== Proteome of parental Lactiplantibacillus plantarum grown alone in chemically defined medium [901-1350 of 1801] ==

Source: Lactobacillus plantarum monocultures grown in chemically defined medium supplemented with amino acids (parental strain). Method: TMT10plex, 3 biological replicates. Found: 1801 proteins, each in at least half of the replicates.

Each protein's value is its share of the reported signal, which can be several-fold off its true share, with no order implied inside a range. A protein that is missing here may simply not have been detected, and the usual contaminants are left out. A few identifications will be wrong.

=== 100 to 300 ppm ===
D-alanyl-D-alanine dipeptidase (AAD)
Adenylate kinase (adk)
3-dehydroquinate dehydratase (AROC1)
Arylsulfate sulfotransferase (ASTA)
ATP synthase subunit c (atpE)
Bifunctional ligase/repressor BirA (BIRA1)
Cystathionine beta-lyase (CBLA1)
Cystathionine beta-lyase / cystathionine gamma-lyase (CBLB)
CCA-adding enzyme (cca)
Cysteine gamma synthase/O-succinylhomoserine (Thiol)-lyase (CGS)
Pantothenate kinase (coaA)
ComE operon protein 1, dCMP deaminase (COMEB)
Bifunctional protein: 2',3'-cyclic-nucleotide 2'-phosphodiesterase 3'-nucleotidase (CPDB)
Polysaccharide biosynthesis protein (CPS3D)
Transcriptional regulator CtsR (ctsR)
Cation (Cobalt-zinc-cadmium) efflux protein (CZCD2)
4-hydroxy-tetrahydrodipicolinate reductase (dapB)
Peptide deformylase (def)
Cell division protein DivIB (divIB)
Protein DltB (DLTB)
DNA primase (DNAG)
Malonyl CoA-acyl carrier protein transacylase (FABD)
2-amino-4-hydroxy-6-hydroxymethyldihydropteridine pyrophosphokinase (FOLK)
Transcription regulator, DeoR family, fructose operon (FRUR)
Elongation factor G (FUSA1)
Glutamine synthetase repressor, MerR family (GLNR)
Glycerol kinase 2 (glpK2)
Two-component system histidine protein kinase sensor protein (HPK7)
Probable potassium transport system protein Kup 1 (kup1)
Transcription regulator. LacI family, lactose related (LACR)
Pyridoxamine 5'-phosphate oxidase family protein, FMN-binding (LP_0030)
Regulator of two-component system, YycH family (LP_0038)
Regulator of two-component system, YycI family (LP_0039)
Flavoprotein (LP_0058)
DNA-binding protein with HIRAN domain (LP_0118)
Alpha-beta hydrolase superfamily (LP_0122)
Transcription regulator, GntR family (LP_0152)
Uncharacterized protein (LP_0158)
Transcription regulator, LacI family,maltose-related (LP_0172)
2,5 diketo-D-gluconic acid-like reductase,NADP dependent (Promiscuous) (LP_0221)
Transcription regulator, GntR family (LP_0245)
DUF2089 domain-containing protein (LP_0260)
Transcription regulator, Rrf2 family (LP_0273)
Transcription regulator, TetR family (LP_0294)
ATP-dependent helicase/deoxyribonuclease subunit B (LP_0308)
Acetyltransferase, GNAT family (LP_0311)
Acetoin ABC transporter, permease protein (LP_0327)
Purine nucleosidase (LP_0363)
Transcription regulator, RpiR family (LP_0442)
DUF72 domain-containing protein (LP_0450)
Cell surface hydrolase, membrane-bound (LP_0461)
YheO-like PAS domain (LP_0507)
mRNA interferase (LP_0524)
Prophage P1 protein 58, lysin (LP_0681)
YigZ family protein (LP_0734)
Hypothetical membrane protein, DUF421 family (LP_0762)
2-hydroxyacid dehydrogenase (LP_0785)
Oxidoreductase, NAD-dependent (LP_0813)
Phosphohydrolase, MutT/nudix family (LP_0864)
Transcription regulator, MarR family (LP_0889)
Fumarate reductase, flavoprotein subunit (LP_0952)
Bacteriocin immunity protein (LP_0972)
DUF4811 domain-containing protein (LP_0990)
Transcription regulator, TetR family (LP_1020)
Cell surface hydrolase, DUF915 family (LP_1156)
Glycosyl transferase, group I (LP_1310)
Hypothetical membrane protein (LP_1417)
Transcription regulator, LysR family (LP_1422)
ABC transporter, ATP-binding protein (LP_1455)
ABC transporter, permease protein (LP_1456)
Extracellular protein, membrane-anchored (LP_1459)
RNA binding protein, YhbY family (LP_1529)
Hypothetical membrane protein (LP_1564)
2-deoxyuridine 5-triphosphate nucleotidohydrolase (dUTPase) (LP_1585)
Polyprenyl synthetase (LP_1602)
Acyl-CoA hydrolase (LP_1686)
4-aminobutanoate transport protein (LP_1722)
D-methionine ABC transporter, substrate binding protein (LP_1746)
ABC transporter, ATP-binding protein (LP_1771)
Hypothetical membrane protein, DUF975 family (LP_1798)
Lipoprotein (LP_1812)
Aldose 1-epimerase family protein (LP_1843)
Lipoprotein (LP_1915)
Transcription regulator, LysR family (LP_1938)
GatB/YqeY domain-containing protein (LP_1972)
Ribosomal protein HS6-type (S12/L30/L7a) (LP_2041)
Nucleic-acid-binding protein implicated in transcription termination (LP_2042)
Methyltransferase (LP_2059)
DUF308 domain-containing protein (LP_2066)
UPF0145 protein lp_2083 (lp_2083)
Fe-S_biosyn domain-containing protein (LP_2113)
UPF0298 protein lp_2135 (lp_2135)
Extracellular protein, NlpC/P60 family,gamma-D-glutamate-meso-diaminopimelate muropeptidase (LP_2162)
Tetratricopeptide repeat protein (LP_2169)
NADH-flavin reductase (LP_2212)
Type I restriction-modification system,adenine-specific methyltransferase subunit (LP_2243)
Putative pre-16S rRNA nuclease (lp_2274)
Metallophosphatase (MPP) superfamily protein (LP_2299)
ABC transporter, ATP-binding and permease protein (LP_2394)
Prophage P2a protein 7 extracellular protein with lipoprotein anchor (LP_2450)
Extracellular protein, NlpC/P60 family,gamma-D-glutamate-meso-diaminopimelate muropeptidase (LP_2520)
ABC transporter, substrate binding protein (LP_2541)
ABC transporter, ATP-binding protein (LP_2543)
Nitroreductase family 1 protein (LP_2590)
Transcription regulator, RpiR family (LP_2603)
Metal-dependent phosphohydrolase, HD family (LP_2664)
Uncharacterized protein (LP_2669)
Transcription regulator, GntR family (LP_2742)
Transcription regulator, biotin repressor family (LP_2770)
2-hydroxyacid dehydrogenase (LP_2790)
Oxidoreductase (LP_2792)
ABC transporter, ATP-binding protein,C-terminal domain (LP_2857)
Transcription regulator, LysR family (LP_2871)
Lipase/esterase, subfamily of SGNH-hydrolases (LP_2960)
Transcription regulator, TetR family (LP_3006)
Extracellular transglycosylase, with LysM peptidoglycan binding domain (LP_3014)
GyrI-like domain-containing protein (LP_3071)
(Pyro)phosphohydrolase, HAD superfamily (LP_3078)
Short-chain dehydrogenase/oxidoreductase (LP_3110)
Transcription regulator, MerR family (LP_3238)
Short-chain dehydrogenase/oxidoreductase,atypical SDR family, TMR-like (LP_3239)
Siderophore/Surfactin synthetase related protein (LP_3245)
Hypothetical membrane protein, DUF20 family (LP_3281)
Cadmium-/zinc-/cobalt-transporting ATPase (LP_3327)
Imm-5-like domain-containing protein (LP_3351)
Cell surface hydrolase, membrane-bound (LP_3393)
Transcription regulator, TetR family (LP_3417)
Oxidoreductase, medium chain dehydrogenase/reductase family (MDR) (LP_3614)
Transcription regulator, GntR family (LP_3633)
Probable cell wall amidase lytH (LYTH)
Methionine import ATP-binding protein MetN 1 (metN1)
Malolactic regulator, LysR family (MLER1)
Mini-ribonuclease 3 (mrnC)
Peptide methionine sulfoxide reductase MsrA (MSRA)
Adenine DNA glycosylase (MUTY)
NAD kinase (nadK)
Glucosamine-6-phosphate deaminase (nagB)
Na(+)/H(+) antiporter (NHAP1)
Xaa-Pro aminopeptidase (PEPP)
Formate C-acetyltransferase (PFLF)
Phosphoglycerate mutase family protein (PGM6)
Beta-phosphoglucomutase (PGMB1)
Beta-phosphoglucomutase (PGMB2)
Two-component system histidine protein kinase sensor protein (PLTK)
Spermidine/putrescine ABC transporter,substrate binding protein (POTD)
Peptide chain release factor 2 (prfB)
Ribosomal protein L11 methyltransferase (prmA)
Phosphoribosylformylglycinamidine cyclo-ligase (PURM)
Carbamoyl-phosphate synthase small chain (PYRAA2)
Recombination protein RecR (recR)
Ribosome maturation factor RimM (rimM)
Ribosome maturation factor RimP (rimP)
Pseudouridine synthase (RLUE)
Rod-shape determining protein (RODA2)
Large ribosomal subunit protein bL12 (rplL)
Small ribosomal subunit protein bS16 (rpsP)
Holliday junction branch migration complex subunit RuvB (ruvB)
Oligosucrose operon repressor (SCRR)
Protein-export membrane protein SecG (SECG)
SsrA-binding protein (smpB)
Glycosyl/glycerophosphate transferase, teichoic acid biosynthesis protein B (TAGB3)
Glycerol-3-phosphate cytidylyltransferase (TAGD2)
Ribitol-5-phosphate cytidylyltransferase (tarI)
Xylose operon regulator, ROK family (XYLR)

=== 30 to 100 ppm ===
Acetyl-CoA carboxylase, carboxyl transferase subunit alpha (ACCA1)
Biotin carboxyl carrier protein of acetyl-CoA carboxylase (ACCB3)
Acyl carrier protein (ACPA2)
Aspartate ammonia-lyase (ANSB)
Transcription regulator, GntR family (ARAR)
Argininosuccinate lyase (argH)
ATP synthase subunit a (ATPB)
Phosphinothricin N-acetyltransferase (BAR)
Transcription antiterminator, BlgB family (BGLG4)
Bifunctional ligase/repressor BirA (BIRA2)
Carbamoyl phosphate synthase arginine-specific large chain (carB1)
Phosphatidate cytidylyltransferase (CDSA)
Citrate lyase acyl carrier protein (citD)
Probable 2-(5''-triphosphoribosyl)-3'-dephosphocoenzyme-A synthase (citG)
NAD-dependent protein deacetylase (cobB)
Glycosyltransferase, family 2 (GT2) (CPS3B)
Dehydrosqualene synthase (CRTM)
Dihydroxyacetone phosphotransferase,dihydroxyacetone binding sub-unit (DAK1A)
Dihydroxyacetone phosphotransferase,dihydroxyacetone binding subunit (DAK1B)
Dihydrofolate reductase (DFRA)
Deoxynucleoside kinase (DGK2)
Energy-coupling factor transporter ATP-binding protein EcfA1 (ecfA1)
Energy-coupling factor transporter ATP-binding protein EcfA2 (ecfA2)
FormylTHF-polyglutamate synthase / folyl-polyglutamate synthase / hydrofolate synthase (FOLC1)
Tagatose-6-phosphate kinase (FRUK)
5-formyltetrahydrofolate cyclo-ligase (FTHC)
Galactokinase (galK)
Aldose 1-epimerase (GALM3)
Glutamine-fructose-6-phosphate transaminase (Isomerizing) (GLMS2)
Glycerol kinase 1 (glpK1)
Glycerophosphodiester phosphodiesterase (GLPQ2)
Glycerophosphodiester phosphodiesterase (GLPQ3)
Glycerophosphodiester phosphodiesterase (GLPQ4)
Proton/sodium-glutamate/aspartate symport protein (GLTT)
Glycerate kinase (GLYK)
Gluconate transport protein (GNTP)
2,3-bisphosphoglycerate-dependent phosphoglycerate mutase 1 (gpmA1)
Transcription elongation factor GreA 2 (greA2)
Protein GrpE (grpE)
2-dehydropantoate 2-reductase (HDHD1)
Heptaprenyl diphosphate synthase component II (HEPB1)
Heptaprenyl diphosphate synthase component II (HEPB2)
Histidinol dehydrogenase (hisD)
Two component system histidine protein kinase sensor protein (HPK11)
Two-component system histidine kinase, sensor protein, phosphate transport regulon (HPK3)
Small heat shock protein (HSP2)
Potassium uptake protein (KTRA)
Probable potassium transport system protein Kup 2 (kup2)
Beta-galactosidase (LACL)
Elongation factor 4 2 (lepA2)
LexA repressor (lexA)
Branched-chain amino acid ABC transporter,substrate binding protein (LIVA)
NAD-independent L-lactate dehydrogenase (LOX)
Flavin prenyltransferase LpdB (lpdB)
Uracil-DNA glycosylase family protein (LP_0048)
Fumarate reductase, flavoprotein subunit (LP_0055)
Transcription regulator, LysR family (LP_0057)
Transcription regulator, ArsR family (LP_0083)
Medium chain dehydrogenases/reductase (MDR)/zinc-dependent alcohol dehydrogenase-like family protein (LP_0111)
Amino acid/polyamine transport protein, APC family (LP_0120)
Uncharacterized protein (LP_0121)
NADPH-dependent FMN reductase family protein (LP_0127)
Aldo/keto reductase family protein (LP_0137)
Uncharacterized protein (LP_0145)
Cobalt (Or cobalamine) ABC transporter,permease protein (LP_0148)
UPF0397 protein lp_0150 (lp_0150)
ABC transporter, ATP-binding protein (LP_0160)
Medium chain dehydrogenases/reductase (MDR)/zinc-dependent alcohol dehydrogenase-like family protein (LP_0190)
ABC transporter, ATP-binding protein (LP_0215)
ABC transporter, ATP-binding protein (LP_0218)
GTP pyrophosphokinase (LP_0293)
Extracellular transglycosylase (LP_0302)
Extracellular transglycosylase (LP_0304)
Uncharacterized protein (LP_0307)
Acetyltransferase, GNAT family (LP_0321)
Acetoin transport repressor, GntR family (LP_0325)
Uncharacterized protein (LP_0379)
Hydrolase, HAD superfamily, Cof family (LP_0397)
Uncharacterized protein (LP_0402)
Veg protein (LP_0459)
Phosphoesterase (LP_0552)
Acetyltransferase, GNAT family (LP_0603)
Nuclease, NYN_YacP family (LP_0613)
Prophage P1 protein 8, phage transcription regulator, Cro/CI family (LP_0631)
Protein from nitrogen regulatory protein P-II (GLNB) family (LP_0704)
DUF3290 domain-containing protein (LP_0763)
Carboxylesterase (LP_0796)
Redox protein, regulator of disulfide bond formation (LP_0858)
Transcription regulator, MarR family (LP_0892)
Transcription regulator, TetR family (LP_0895)
Superfamily I DNA/RNA helicase (LP_0918)
Acyltransferase (LP_0925)
Extracellular lipoprotein (LP_0932)
Transcription regulator, Cro/CI family (LP_0950)
Transcription regulator, MarR family (LP_0954)
Uncharacterized protein (LP_0967)
Hypothetical membrane protein, DUF1212 family (LP_0998)
Acetyltransferase, GNAT family (LP_1003)
UPF0316 protein lp_1140 (lp_1140)
Universal stress protein (LP_1163)
Uncharacterized protein (LP_1166)
Extracellular protein, NlpC/P60 family,gamma-D-glutamate-meso-diaminopimelate muropeptidase (LP_1242)
MucBP domain-containing protein (LP_1257)
Transcription regulator, LysR family (LP_1258)
Probable membrane transporter protein (LP_1259)
Hydrolase, HAD superfamily, Cof family (LP_1353)
DUF2187 domain-containing protein (LP_1388)
NADPH-dependent FMN reductase family protein (LP_1424)
Cell surface protein, DUF916/CscA family (LP_1448)
Extracellular protein, membrane-anchored (LP_1453)
Nucleotide-binding protein, histidine triad family (LP_1454)
Uncharacterized protein (LP_1484)
Lipoprotein (LP_1539)
rRNA methylase, SpoU family (LP_1555)
Iron-sulfur cluster biosynthesis protein (LP_1566)
DUF910 family protein (LP_1572)
UPF0122 protein lp_1634 (lp_1634)
ABC transporter, permease protein (LP_1649)
Adherence protein, chitin-binding domain (LP_1697)
Probable tautomerase lp_1712 (lp_1712)
1,4-dihydroxy-2-naphthoate octaprenyltransferase, UbiA prenyltransferase family (LP_1715)
Extracellular protein (LP_1738)
UPF0398 protein lp_1753 (lp_1753)
Glycosyl hydrolase, family 25 (LP_1767)
Hypothetical membrane protein (LP_1778)
DUF2087 domain-containing protein (LP_1789)
Acetyltransferase, GNAT family (LP_1797)
Uncharacterized protein (LP_1805)
Transcription regulator, LysR family (LP_1857)
Extracellular lipase/acylhydrolase with GDSL-like motif (LP_1867)
Oxidoreductase, medium chain dehydrogenases/reductase (MDR)/zinc-dependent alcohol dehydrogenase-like family (LP_1939)
Hypothetical membrane protein (LP_1978)
Uncharacterized protein (LP_1994)
UPF0291 protein lp_2062 (lp_2062)
Hypothetical membrane protein, DUF1049 family (LP_2088)
Extracellular protein, cell-wall anchored (LP_2145)
Hypothetical membrane protein (LP_2156)
RNA-binding protein, S1-type (LP_2231B)
DUF1027 domain-containing protein (LP_2236)
Bifunctional protein: 5'-nucleotidase 2',3'-cyclic phosphodiesterase (LP_2237)
Amino acid transport protein (LP_2240)
Transcription regulator, MerR family (LP_2259)
Extracellular protein, DUF336 family (LP_2260)
Phosphoesterase (LP_2266)
DUF2507 domain-containing protein (LP_2269)
UPF0637 protein lp_2332 (lp_2332)
Glutamine amidotransferase, CobQ-like domain (LP_2382)
Beta-lactamase family protein (LP_2385)
Uncharacterized protein (LP_2391)
Prophage P2a protein 2, integrase (LP_2455)
Uncharacterized protein (LP_2482)
Uncharacterized protein (LP_2483)
Cell surface hydrolase, DUF915 family,membrane-bound (LP_2519)
Isochorismatase family protein (LP_2612)
Cell surface hydrolase, membrane-bound (LP_2620)
Glycosyltransferase, family 1 (GT1) (LP_2658)
DUF1836 domain-containing protein (LP_2666)
Uncharacterized protein (LP_2667)
Acetyltransferase, GNAT family (LP_2691)
Phosphohydrolase, MutT/nudix family (LP_2753)
ABC transporter, ATP-binding protein (LP_2774)
Hydrolase, HAD superfamily, Cof family (LP_2787)
Dihydrofolate reductase family protein (LP_2826)
NAD(P)-dependent oxidoreductase, atypical SDR family, subgroup 6 (LP_2872)
Short-chain dehydrogenase/oxidoreductase (LP_2874)
Hydrogenase (LP_2889)
ABC transporter, ATP-binding and permease protein (LP_2893)
ABC transporter, ATP-binding and permease protein (LP_2894)
Transport protein, major facilitator superfamily (MFS), C-terminal domain (LP_2897)
Transcription regulator, GntR family (LP_2924)
Lipoprotein (LP_2934)
Transcription regulator, MarR family (LP_2967)
ABC transporter, substrate binding protein (LP_2974)
Cell surface protein, CscC family (LP_2975)
Cell surface protein, CscB family (LP_2978)
Metallo-phosphoesterase (LP_3003)
Transcription regulator, LysR family (LP_3024)
Short-chain dehydrogenase/oxidoreductase (LP_3026)
Short-chain dehydrogenase/oxidoreductase,atypical SDR family, subgroup 6 (LP_3029)
Hypothetical membrane protein (LP_3038)
Aryl-alcohol dehydrogenase (LP_3054)
Short-chain dehydrogenase/oxidoreductase (LP_3096)
Transcription regulator, TetR family (LP_3102)
Hypothetical membrane protein, DUF20 family (LP_3171)
Uncharacterized protein (LP_3243)
Zinc-dependent proteinase (LP_3259)
Multidrug transport protein, major facilitator superfamily (MFS), EmrB/QacA subfamily (LP_3303)
DUF2187 domain-containing protein (LP_3305)
Short-chain dehydrogenase/oxidoreductase,atypical SDR family, TMR-like (LP_3343)
DUF488 family protein (LP_3346)
Uncharacterized protein (LP_3353)
Hypothetical membrane protein, DUF125 family (LP_3360)
DUF1398 domain-containing protein (LP_3373)
Uncharacterized protein (LP_3422)
Uncharacterized protein (LP_3423)
S-adenosyl-L-methionine binding protein (LP_3432)
Transcription regulator, Crp family (LP_3444)
Cell surface protein, CscD family,LPXTG-motif cell wall anchor (LP_3458)
VWA-like domain-containing protein (LP_3460)
PTS-associated protein (LP_3510)
Transcription regulator, Rrf2 family (LP_3588)
UPF0303 protein lp_3613 (lp_3613)
Exo-alfa-1,4-glucosidase (LP_3627)
Alpha-1,2-mannosidase (LP_3634)
Nucleotide-binding protein, universal stress protein UspA family (LP_3663)
Lysozyme (LYS)
Lysine transport protein (LYSP)
Maltose O-acetyltransferase (MAA)
Maltase/sucrase (MALA1)
Molybdopterin molybdenumtransferase (MOEA)
Transcriptional regulator MraZ (mraZ)
Peptide methionine sulfoxide reductase MsrA (MRSA1)
Peptide methionine sulfoxide reductase MsrB (msrB)
5'-methylthioadenosine/S-adenosylhomocysteine nucleosidase (MTN)
UDP-N-acetylglucosamine 1-carboxyvinyltransferase 1 (murA1)
Mevalonate kinase (MVAK1)
Phosphomevalonate kinase (MVAK2)
Putative N-acetylmannosamine-6-phosphate 2-epimerase (nanE)
Tyrosine-related transport protein, NHAC family (NHA1)
ADP-dependent (S)-NAD(P)H-hydrate dehydratase (nnrD)
NADH oxidase (NOX1)
NADH oxidase (NOX3)
Nucleotide pyrophosphatase (NPP)
Ribonucleotide reductase protein NrdI (NRDI)
Methylated-DNA-[protein]-cysteine S-methyltransferase (OGT)
Glycine betaine/carnitine/choline ABC transporter, permease protein (OPUB)
Glycine betaine/carnitine/choline ABC transporter, permease protein (OPUD)
Phenolic acid decarboxylase (PADA)
Transcriptional regulator of phenolic acid metabolism, PadR family (PADR)
Serine-type D-Ala-D-Ala carboxypeptidase (PBPX1)
Dipeptidase (PEPD1)
Pyruvate formate-lyase-activating enzyme (PFLA)
Phosphoglycerate mutase family protein (PGM4)
Phosphoglycerate mutase family protein (PGM7)
Peptidyl-prolyl cis-trans isomerase (PPIB)
Serine/threonine specific protein phosphatase (PPPL)
Phosphoenolpyruvate synthase (PPS)
Phosphate import ATP-binding protein PstB 1 (pstB1)
Protein-tyrosine phosphatase (PTP2)
PTS system, glucitol/sorbitol-specific EIIA component (PTS17A)
PTS system, cellobiose-specific EIIB component (PTS20B)
PTS system N-acetylglucosamine-specific EIICBA component (PTS22CBA)
N5-carboxyaminoimidazole ribonucleotide mutase (PURE)
Dihydroorotate dehydrogenase A (fumarate) (pyrD)
Uracil transport protein (PYRP)
PTS regulated carbohydrate transporter, GPH family, raffinose/melibiose/galactose (Can switch between symport (H+) and antiport (Lactose)) (RAFP)
Recombination factor protein RarA ATPase, AAA family (RARA)
Ribokinase (RBSK1)
Single-strand DNA-specific exonuclease RecJ (RECJ)
ATP-dependent DNA helicase RecQ (RECQ2)
Glucose-1-phosphate thymidylyltransferase (RFBA)
Transcription regulator, AraC family, GlcNAc-like induced (RHAR)
Riboflavin biosynthesis protein (RIBC2)
Ribosomal-protein-alanine N-acetyltransferase (RIMI1)
Pseudouridine synthase (RLUD1)
Ribonuclease HII (rnhB)
DNA-directed RNA polymerase subunit epsilon (rpoY)
Small ribosomal subunit protein bS6 (rpsF)
Small ribosomal subunit protein uS14A (rpsN)
Two-component system response regulator (RRP2)
Two-component system response regulator (RRP8)
Ribosomal silencing factor RsfS (RSFS)
Small ribosomal subunit biogenesis GTPase RsgA 2 (rsgA2)
Ribosomal RNA small subunit methyltransferase E (RSME)
Pseudouridine synthase (RSUA)
Fructokinase (SACK2)
Sulfate adenylyltransferase (sat)
Nuclease SbcCD subunit D (SBCD)
Segregation and condensation protein A (scpA)
Sucrose-6-phosphate hydrolase (SCRB)
Protein translocase subunit SecY (SECY)
Phosphoserine aminotransferase (serC)
Serine--tRNA ligase 1 (serS1)
Sorbitol-6-phosphate 2-dehydrogenase (SRLD2)
Cysteine desulfurase (SUFS)
N-acetylglucosaminyldiphosphoundecaprenol N-acetyl-beta-D-mannosaminyltransferase (TAGA)
Undecaprenyl-phosphate N-acetyl-glucosaminyl transferase (TAGO)
Transaldolase (TAL3)
Tannase (Tannin acylhydrolase) (TANL)
Thymidylate synthase (thyA)
Thioredoxin (TRXA2)
Thioredoxin H-type (TRXH)
Probable cell division protein WhiA (whiA)
Tyrosine recombinase XerC (XERC)
Tyrosine recombinase XerD (XERD)
Cell-division Z-ring component, stimulator of FtsZ polymerization (ZAPA)